Gallus gallus Uncharacterized protein (DYNLT1)

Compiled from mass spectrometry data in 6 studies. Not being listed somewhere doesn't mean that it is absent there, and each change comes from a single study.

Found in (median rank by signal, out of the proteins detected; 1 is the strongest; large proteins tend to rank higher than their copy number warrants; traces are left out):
brain: no. 1500 of 6300 (1 study)
chondrogenic micromass culture: no. 2400 of 5900 (1 study)
DT40 cells: no. 2200 of 5100 (2 studies, 2000 to 2400)
midbrain: no. 3200 of 5800 (1 study)

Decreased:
chondrogenic micromass cultures from chicken embryonic limb bud chondroprogenitor cells | day 15 vs day 1 of chondrogenic culture | 2.1× (n=3)

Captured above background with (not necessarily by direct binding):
pull-downs of centriolar satellites from sucrose gradient fractions of chicken STIL knockout DT40 cells expressing PCM1-GFP | anti-GFP pull-down of PCM1-GFP vs IgG control pull-down, in STIL knockout cells | quantified only in anti-GFP PCM1 (n=4)

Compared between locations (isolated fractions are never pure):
Gallus gallus embryo cells | migrasomes (collagen) vs cell body | 1.6× higher (n=3)